## Pknox2 Homeobox protein PKNOX2, Mus musculus

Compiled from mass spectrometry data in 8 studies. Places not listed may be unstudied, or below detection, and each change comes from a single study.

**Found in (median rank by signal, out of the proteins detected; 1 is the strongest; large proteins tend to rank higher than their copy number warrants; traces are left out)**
  ovary	#3600 of 6900 (2 studies, 3100 to 4000)
  embryo head	#3900 of 7400 (1 study)
  neural progenitor cells	#3900 of 6300 (1 study)
  somites	#4800 of 7500 (1 study)
  cerebral cortex	#4700 of 7000 (1 study)

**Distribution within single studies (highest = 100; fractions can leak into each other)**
  frontal cortex 100, olfactory bulb 91, hippocampus 76, septum 37, down to cerebellum 30

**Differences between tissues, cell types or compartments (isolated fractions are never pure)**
  cerebellum vs frontal cortex, in Mus musculus: 2.5-fold lower (n=8)
  nucleus vs whole cell input, in mouse neural stem cells: 1.6-fold higher (n=4)
  nucleus vs cytosol, in mouse neural stem cells: 1.7-fold higher (n=4)